**MG 15:1**

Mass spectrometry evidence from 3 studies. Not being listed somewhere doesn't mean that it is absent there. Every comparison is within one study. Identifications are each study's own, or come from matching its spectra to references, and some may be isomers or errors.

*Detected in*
blood serum (Homo sapiens)	1 study
kidney (Mus musculus)	1 study
mPDAC1 cells (Mus musculus)	1 study
pancreatic cancer cells (Mus musculus)	1 study